TG 20:1_36:1

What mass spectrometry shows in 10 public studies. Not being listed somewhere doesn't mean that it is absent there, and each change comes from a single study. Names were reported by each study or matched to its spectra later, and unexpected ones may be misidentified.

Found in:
- blood plasma (Homo sapiens) | 3 studies
- blood serum (Homo sapiens) | 1 study
- umbilical cord blood plasma (Homo sapiens) | 1 study
- MCF-7 cells (Homo sapiens) | 1 study
- T-47D cells (Homo sapiens) | 1 study
- A549 cells (Homo sapiens) | 1 study
- bone marrow-derived macrophages (Mus musculus) | 1 study
- liver (Mus musculus) | 1 study
- white adipose tissue (Myotis lucifugus) | 1 study

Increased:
- bone marrow-derived macrophages from male C57BL/6J mice | acetylated LDL preload vs untreated | 3× (n=4)
- bone marrow-derived macrophages from male C57BL/6J mice | TLR2 ligand (48 h) vs untreated | 1.8× (n=4)
- bone marrow-derived macrophages from male C57BL/6J mice | TLR3 ligand (48 h) vs untreated | 20× (n=4)
- bone marrow-derived macrophages from male C57BL/6J mice | TLR4 ligand (48 h) vs untreated | 26× (n=4); this study has 5 more such comparisons
- bone marrow-derived macrophages differentiated in culture from C57BL/6J mice | TLR3 ligand (24 h) vs untreated | 2.9× (n=4)
- bone marrow-derived macrophages differentiated in culture from C57BL/6J mice | TLR4 ligand (24 h) vs untreated | 2.7× (n=4)
- bone marrow-derived macrophages differentiated in culture from C57BL/6J mice | TLR2 ligand (48 h) vs untreated | 1.8× (n=4)
- bone marrow-derived macrophages differentiated in culture from C57BL/6J mice | TLR3 ligand (48 h) vs untreated | 9.6× (n=4); this study has 3 more such comparisons
- bone marrow-derived macrophages from C57BL/6J mice | TLR2 ligand (48 h) vs untreated, wild type | 2.5× (n=4)
- bone marrow-derived macrophages from C57BL/6J mice | TLR3 ligand (48 h) vs untreated, wild type | 8.2× (n=3)
- bone marrow-derived macrophages from C57BL/6J mice | TLR4 ligand (48 h) vs untreated, wild type | 9.4× (n=4)
- bone marrow-derived macrophages from C57BL/6J mice | TLR2 ligand (48 h) vs untreated, TRIF knockout | 2.5× (n=4); this study has 2 more such comparisons
- bone marrow-derived macrophages from C57BL/6J mice | TLR2 ligand (48 h) vs untreated | 2.5× (n=4)
- bone marrow-derived macrophages from C57BL/6J mice | TLR3 ligand (48 h) vs untreated | 24× (n=4)
- bone marrow-derived macrophages from C57BL/6J mice | TLR4 ligand (48 h) vs untreated | 11× (n=4)
- bone marrow-derived macrophages from C57BL/6J mice | TLR7 ligand (48 h) vs untreated | 7.3× (n=4); this study has 2 more such comparisons
- bone marrow-derived macrophages from C57BL/6J mice, wild-type | interferon-gamma vs untreated | 1.5× (n=4)
- bone marrow-derived macrophages from C57BL/6J mice, wild-type | TLR3 ligand vs untreated | 7.5× (n=4)
- bone marrow-derived macrophages from C57BL/6J mice, wild-type | TLR4 ligand vs untreated | 3.6× (n=4)
- bone marrow-derived macrophages from C57BL/6J mice, wild-type | TLR4 ligand plus interferon-gamma vs untreated | 3.9× (n=4); this study has 3 more such comparisons
- liver of adult male mice | chronic 10% CCl4 vs olive oil control | 3.8× (n=6)
- human MCF-7 breast cancer cells | palbociclib (200 nM, 7 days) vs DMSO | 2.2× (n=4)
- human MCF-7 breast cancer cells | giredestrant plus palbociclib (7 days) vs DMSO | 3.4× (n=4)

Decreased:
- human MCF-7 breast cancer cells | giredestrant (14 days) vs DMSO | 1.7× (n=4)
- human T-47D breast cancer cells | giredestrant (1 nM, 7 days) vs DMSO | 2.4× (n=4)
- human T-47D breast cancer cells | giredestrant plus palbociclib (7 days) vs DMSO | 5.6× (n=4)